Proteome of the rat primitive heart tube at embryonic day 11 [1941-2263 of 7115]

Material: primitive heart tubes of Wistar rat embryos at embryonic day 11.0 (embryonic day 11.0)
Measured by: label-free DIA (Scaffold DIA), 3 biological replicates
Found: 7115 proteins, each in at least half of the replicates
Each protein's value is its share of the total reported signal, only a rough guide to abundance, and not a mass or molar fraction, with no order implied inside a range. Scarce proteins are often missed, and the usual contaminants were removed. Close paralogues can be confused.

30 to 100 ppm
Gene,Name
A0A0G2K3G4,Uncharacterized protein
A0A0G2K7N7,Uncharacterized protein
Abcb7,"Iron-sulfur clusters transporter ABCB7, mitochondrial"
Abcf3,ATP-binding cassette sub-family F member 3
Add2,Beta-adducin
Adprhl2,ADP-ribosylhydrolase like 2
Adssl1,Adenylosuccinate synthetase isozyme 1
Agpat4,1-acyl-sn-glycerol-3-phosphate acyltransferase delta
Aif1l,Allograft inflammatory factor 1-like
Akap13,A-kinase anchor protein 13
Akap8,A-kinase anchor protein 8
Akr7a2,Aflatoxin B1 aldehyde reductase member 2
Ankfy1,Ankyrin repeat and FYVE domain-containing 1
Ap2s1,AP-2 complex subunit sigma
Apool,MICOS complex subunit
Arhgap17,Rho GTPase-activating protein 17
Arhgap35,Rho GTPase-activating protein 35
Arih1,RBR-type E3 ubiquitin transferase
Armc1,Armadillo repeat-containing protein 1
Armc8,Armadillo repeat-containing protein 8
Arpc1b,Actin-related protein 2/3 complex subunit 1B
Ash2l,ASH2-like histone lysine methyltransferase complex subunit
Atp6v0d1,V-type proton ATPase subunit
Atp6v1g1,V-type proton ATPase subunit G
Bag2,BAG cochaperone 2
Bcat2,"Branched-chain-amino-acid aminotransferase, mitochondrial"
Bckdhb,"2-oxoisovalerate dehydrogenase subunit beta, mitochondrial"
Bcl7c,"B-cell CLL/lymphoma 7C (Predicted), isoform CRA_a"
Bpnt1,"3'(2'),5'-bisphosphate nucleotidase 1"
Brd3,Brd3 protein
Brox,BRO1 domain-containing protein BROX
C9,Complement component C9
Cadm1,Cell adhesion molecule 1
Capn1,Calpain-1 catalytic subunit
Ccdc43,Coiled-coil domain-containing protein 43
Ccdc50,Coiled-coil domain-containing protein 50
Cdc23,"CDC23 (Cell division cycle 23, yeast, homolog), isoform CRA_b"
Cdc40,Cell division cycle 40
Cdh3,Cadherin 3
Cdh5,Cadherin-5
Cdk2,Cyclin-dependent kinase 2
Cenpe,Centromere protein E
Cggbp1,CGG triplet repeat binding protein 1 (Predicted)
Cgnl1,Cingulin-like 1
Champ1,Chromosome alignment maintaining phosphoprotein 1
Chd8,Chromodomain-helicase-DNA-binding protein 8
Chmp3,Charged multivesicular body protein 3
Ciao3,Cytosolic iron-sulfur assembly component 3
Ciapin1,Anamorsin
Clip1,CAP-Gly domain-containing linker protein 1
Clptm1,CLPTM1 regulator of GABA type A receptor forward-trafficking
Cnbp,CCHC-type zinc finger nucleic acid binding protein
Coa3,Cytochrome c oxidase assembly factor 3
Cog5,Conserved oligomeric Golgi complex subunit 5
Cog7,Conserved oligomeric Golgi complex subunit 7
Col2a1,Collagen alpha-1(II) chain
Cstf3,Cleavage stimulation factor subunit 3
Ctbp2,C-terminal-binding protein 2
Ctdp1,Protein-serine/threonine phosphatase
Ctnnbl1,Beta-catenin-like protein 1
Ctsa,Carboxypeptidase
Cwc15,Spliceosome-associated protein CWC15 homolog
Cyb5a,Cytochrome b5
Cyp51a1,Lanosterol 14-alpha demethylase
Dab2,Disabled homolog 2
Dcaf13,DDB1- and CUL4-associated factor 13
Dctn3,Dynactin subunit 3
Dctn4,Dynactin subunit 4
Ddx3,RNA helicase
Ddx41,RNA helicase
Dhps,Deoxyhypusine synthase
Dhrs11,Dehydrogenase/reductase 11
Dhx36,ATP-dependent DNA/RNA helicase DHX36
Dhx37,DEAH-box helicase 37
Dhx57,DExH-box helicase 57
Dhx8,RNA helicase
Diaph1,Protein diaphanous homolog 1
Dido1,Death inducer-obliterator 1
Dip2b,Disco-interacting protein 2 homolog B
Dnaaf5,"Dynein, axonemal, assembly factor 5"
Dnajc8,DnaJ homolog subfamily C member 8
Dpm1,Dolichol-phosphate mannosyltransferase subunit 1
Dpp7,Dipeptidyl peptidase 2
Drap1,Dr1-associated corepressor
Drg2,Developmentally-regulated GTP-binding protein 2
Dus3l,tRNA-dihydrouridine(47) synthase [NAD(P)(+)]-like
Ecsit,"Evolutionarily conserved signaling intermediate in Toll pathway, mitochondrial"
Eefsec,Eefsec protein
Efhd2,EF-hand domain-containing protein D2
Ehmt1,Euchromatic histone lysine methyltransferase 1
Ehmt2,Euchromatic histone lysine methyltransferase 2
Eif1a,Eukaryotic translation initiation factor 1A
Emilin2,Elastin microfibril interfacer 2
Ephb3,Receptor protein-tyrosine kinase
Esf1,ESF1 homolog
Exoc4,Exocyst complex component 4
Exosc2,Ribosomal RNA-processing protein 4
Exosc8,Ribosomal RNA-processing protein 43
F7FA68,THUMP domain-containing protein
Fam207a,"Family with sequence similarity 207, member A"
Fbxl22,F-box and leucine-rich repeat protein 22
Fdxr,"NADPH:adrenodoxin oxidoreductase, mitochondrial"
Flot1,Flotillin-1
Flot2,Flotillin-2
Fstl1,Follistatin-related protein 1
Gabpa,"GA repeat binding protein, alpha (Predicted)"
Galnt7,N-acetylgalactosaminyltransferase 7
Gbe1,"1,4-alpha-glucan branching enzyme"
Get4,Guided entry of tail-anchored proteins factor 4
Gmppb,GDP-mannose pyrophosphorylase B
Gnl1,Guanine nucleotide-binding protein-like 1
Gnl3l,G protein nucleolar 3-like
Golga2,Golgin subfamily A member 2
Golga5,Golgin subfamily A member 5
Gphn,Gephyrin
Gpx3,Glutathione peroxidase 3
Grb14,Growth factor receptor-bound protein 14
Gripap1,GRIP1-associated protein 1
Gsr,Glutathione reductase
Gtf2b,Transcription initiation factor IIB
Hdgfl2,Hepatoma-derived growth factor-related protein 2
Hmga2,High mobility group AT-hook 2
Hspbp1,Hsp70-binding protein 1
Idh3g,"Isocitrate dehydrogenase [NAD] subunit gamma 1, mitochondrial"
Idi1,Isopentenyl-diphosphate Delta-isomerase 1
Igsf3,"Immunoglobulin superfamily, member 3"
Ints13,Integrator complex subunit 13
Ints3,Integrator complex subunit 3
Ints4,Integrator complex subunit 4
Ist1,IST1 homolog
Itih2,Inter-alpha-trypsin inhibitor heavy chain 2
Itih3,Inter-alpha-trypsin inhibitor heavy chain H3
Itpr1,"Inositol 1,4,5-trisphosphate-gated calcium channel ITPR1"
Kif20b,Kinesin family member 20B
Kifc1,Kinesin-like protein KIFC1
Kpna6,Importin subunit alpha
Lamb2,Laminin subunit beta-2
Lclat1,Lysocardiolipin acyltransferase 1
Lmod2,Leiomodin-2
LOC103689975,Integrator complex subunit 1-like
LOC108348065,Histone deacetylase 6
Lrrfip1,Leucine-rich repeat flightless-interacting protein 1
Lsm8,U6 snRNA-associated Sm-like protein LSm8
Luzp1,Leucine zipper protein 1
M0R7A4,60S ribosomal protein L7a
M6pr,Cation-dependent mannose-6-phosphate receptor
Map1s,Microtubule-associated protein 1S
Map4k4,Mitogen-activated protein kinase kinase kinase kinase 4
Mapk3,Mitogen-activated protein kinase 3
Mapkapk2,Non-specific serine/threonine protein kinase
Mcam,Cell surface glycoprotein MUC18
Mccc2,"Methylcrotonoyl-CoA carboxylase beta chain, mitochondrial"
Mcts1,Malignant T-cell-amplified sequence 1
Mcu,Calcium uniporter protein
Mical3,F-actin monooxygenase
Mlh1,DNA mismatch repair protein Mlh1
Mon2,Protein MON2 homolog
Morf4l1,Mortality factor 4-like protein 1
Mpp6,Membrane palmitoylated protein 6
Mpst,3-mercaptopyruvate sulfurtransferase
Mri1,Methylthioribose-1-phosphate isomerase
Mrpl43,Mitochondrial ribosomal protein L43
Mrpl44,Mitochondrial ribosomal protein L44
Mrps15,Small ribosomal subunit protein uS15m
Mrps30,Mitochondrial ribosomal protein S30
Msi1,RNA-binding protein Musashi homolog 1
Mtch2,Mitochondrial carrier 2
Mycbp,Myc-binding protein
Naa10,"N(alpha)-acetyltransferase 10, NatA catalytic subunit"
Naa30,"N(alpha)-acetyltransferase 30, NatC catalytic subunit"
Ncam1,Neural cell adhesion molecule 1
Ncapg2,"Non-SMC condensin II complex, subunit G2"
Ndc1,Nucleoporin NDC1
Ndufaf4,NADH dehydrogenase [ubiquinone] 1 alpha subcomplex assembly factor 4
Ndufb4,Complex I-B15
Necap1,Adaptin ear-binding coat-associated protein 1
Nedd8,Ubiquitin-like protein NEDD8
Nipsnap2,Glioblastoma amplified sequence
Nit2,Omega-amidase NIT2
Nop16,Nucleolar protein 16
Nsd2,Nuclear receptor-binding SET domain protein 2
Nudcd2,NudC domain-containing protein 2
Oxct1,"Succinyl-CoA:3-ketoacid coenzyme A transferase 1, mitochondrial"
Pald1,"Phosphatase domain-containing, paladin 1"
Papola,Poly(A) polymerase
Pard3,Partitioning defective 3 homolog
Pcca,"Propionyl-CoA carboxylase alpha chain, mitochondrial"
Pccb,"Propionyl-CoA carboxylase beta chain, mitochondrial"
Pdhx,Ac1164
Pdxdc1,Pyridoxal-dependent decarboxylase domain-containing 1
Peg3,Paternally-expressed 3
Pepd,Xaa-Pro dipeptidase
Pgm5,Phosphoglucomutase-like protein 5
Pgp,Glycerol-3-phosphate phosphatase
Phip,Pleckstrin homology domain-interacting protein
Pin4,Peptidyl-prolyl cis-trans isomerase
Pklr,Pyruvate kinase PKLR
Plin2,Perilipin
Pola2,DNA polymerase alpha subunit B
Pole,DNA polymerase epsilon catalytic subunit
Polr1a,DNA-directed RNA polymerase I subunit RPA1
Polr2g,DNA-directed RNA polymerase II subunit RPB7
Ppm1a,Protein phosphatase 1A
Ppp1r12b,Protein phosphatase 1 regulatory subunit
Ppp1r13l,"Protein phosphatase 1, regulatory subunit 13-like"
Ppp1r8,"Protein phosphatase 1, regulatory (Inhibitor) subunit 8"
Ppp2r5e,Serine/threonine-protein phosphatase 2A 56 kDa regulatory subunit
Ppp3ca,Protein phosphatase 3 catalytic subunit alpha
Ppp3r1,Calcineurin subunit B type 1
Ppp4r1,Serine/threonine-protein phosphatase 4 regulatory subunit 1
Prim2,DNA primase large subunit
Prkaa1,5'-AMP-activated protein kinase catalytic subunit alpha-1
Prkar2a,cAMP-dependent protein kinase type II-alpha regulatory subunit
Prpf31,Pre-mRNA-processing factor 31
Psmg1,Proteasome assembly chaperone 1
Psmg2,Proteasome assembly chaperone 2
Psph,Phosphoserine phosphatase
Psrc1,Proline/serine-rich coiled-coil protein 1
Ptgfrn,Prostaglandin F2 receptor negative regulator
Pus7,Pseudouridine synthase 7
Rabggtb,Geranylgeranyl transferase type-2 subunit beta
Rap2c,Ras-related protein Rap-2
Rbm15,"RCG28930, isoform CRA_b"
Rbm19,RNA-binding motif protein 19
Rfc1,Replication factor C subunit 1
Riok2,Non-specific serine/threonine protein kinase
Ro60,"Ro60, Y RNA-binding protein"
Rpf2,Ribosome production factor 2 homolog
Rpl10,Large ribosomal subunit protein uL16
Rpl11,Large ribosomal subunit protein uL5
Rpl22l1,"RCG41580, isoform CRA_a"
Rpl37a,Large ribosomal subunit protein eL43
Rps27l,Small ribosomal subunit protein eS27-like
Rps5,Small ribosomal subunit protein uS7
Rps6ka3,Ribosomal protein S6 kinase
Rras2,RAS-related 2
Rrp7a,Ribosomal RNA-processing 7 homolog A
Rwdd4,RWD domain-containing protein 4
Sap30bp,"SAP30 binding protein (Predicted), isoform CRA_a"
Sbno1,Protein strawberry notch homolog 1
Scaf11,SR-related CTD-associated factor 11
Sccpdh,Saccharopine dehydrogenase-like oxidoreductase
Sdad1,Protein SDA1 homolog
Sec11a,Signal peptidase complex catalytic subunit SEC11A
Sec24b,"SEC24 homolog B, COPII coat complex component"
Serpinb6a,"Serine (Or cysteine) peptidase inhibitor, clade B, member 6a"
Setdb1,SET domain bifurcated histone lysine methyltransferase 1
Sh3bp4,SH3 domain-binding protein 4
Sh3glb1,Endophilin-B1
Sh3kbp1,SH3 domain-containing kinase-binding protein 1
Shank3,SH3 and multiple ankyrin repeat domains protein 3
Sik3,Non-specific serine/threonine protein kinase
Slain2,"SLAIN motif family, member 2"
Slc25a20,Mitochondrial carnitine/acylcarnitine carrier protein
Slc25a24,Mitochondrial adenyl nucleotide antiporter SLC25A24
Slf2,SMC5-SMC6 complex localization factor 2
Slit3,Slit homolog 3 protein
Smarcad1,SWI/SNF-related matrix-associated actin-dependent regulator of chromatin subfamily A containing DEAD/H box 1
Smarcd1,"SWI/SNF related, matrix associated, actin dependent regulator of chromatin, subfamily d, member 1 (Predicted)"
Smpd4,Sphingomyelin phosphodiesterase 4
Snrpa,U1 small nuclear ribonucleoprotein A
Spart,Spartin
Spats2,"Spermatogenesis-associated, serine-rich 2"
Spcs2,Signal peptidase complex subunit 2
Spryd4,SPRY domain-containing protein 4
Srp14,Signal recognition particle 14 kDa protein
Srsf5,Serine/arginine-rich splicing factor 5
Ssbp1,"Single-stranded DNA-binding protein, mitochondrial"
Ssr4,Translocon-associated protein subunit delta
Stam2,Signal transducing adapter molecule 2
Stat5b,Signal transducer and activator of transcription 5B
Stk4,Non-specific serine/threonine protein kinase
Strn4,Striatin 4
Stxbp2,Syntaxin-binding protein 2
Swap70,"SWAP complex protein (Predicted), isoform CRA_b"
Synpo2,Synaptopodin-2
Sypl1,Synaptophysin-like 1
Tbc1d13,"TBC1 domain family, member 13"
Tbl2,"RCG21429, isoform CRA_b"
Tfip11,Tuftelin-interacting protein 11
Timm23,Mitochondrial import inner membrane translocase subunit Tim23
Tmed2,Transmembrane emp24 domain-containing protein 2
Tmem214,Transmembrane protein 214
Tmem43,Transmembrane protein 43
Tmtc3,Dolichyl-phosphate-mannose--protein mannosyltransferase
Tmx3,Thioredoxin-related transmembrane protein 3
Tor1aip1,Torsin-1A-interacting protein 1
Trim25,Tripartite motif-containing 25
Trim72,Tripartite motif-containing protein 72
Trip10,Cdc42-interacting protein 4
Trmt1,tRNA (guanine(26)-N(2))-dimethyltransferase
Trmt10c,tRNA methyltransferase 10 homolog C
Ube2r2,LOC689226 protein
Ube2z,Ubiquitin-conjugating enzyme E2 Z
Ubl4a,Ubiquitin-like protein 4A
Ubqln2,Ubiquilin 2
Ubr2,E3 ubiquitin-protein ligase
Ufc1,Ubiquitin-fold modifier-conjugating enzyme 1
Uhrf1,E3 ubiquitin-protein ligase UHRF1
Urod,Uroporphyrinogen decarboxylase
Usp11,Ubiquitin carboxyl-terminal hydrolase 11
Usp4,Ubiquitin carboxyl-terminal hydrolase 4
Usp48,Ubiquitin carboxyl-terminal hydrolase 48
Utp15,U3 small nucleolar RNA-associated protein 15 homolog
Utp18,UTP18 small subunit processome component
Vps13c,Vacuolar protein sorting 13 homolog C
Vps45,Vacuolar protein sorting-associated protein 45
Vtn,Aa1018
Wapl,WAPL cohesin release factor
Wasf2,Wiskott-Aldrich syndrome protein family member
Wdr11,WD repeat domain 11
Wdr12,Ribosome biogenesis protein WDR12
Wdr46,BING4 protein
Wdr5,WD repeat-containing protein 5
Wdr6,tRNA (34-2'-O)-methyltransferase regulator WDR6
Wipi2,WD repeat domain phosphoinositide-interacting protein 2
Wiz,WIZ zinc finger
Xrn1,5'-3' exoribonuclease 1
Zc3h14,Zinc finger CCCH domain-containing protein 14
Zc3h15,Zinc finger CCCH domain-containing protein 15
Zc3h4,Zinc finger CCCH-type-containing 4
Zfp516,Zinc finger protein 516
Zmym2,Zinc finger MYM-type-containing 2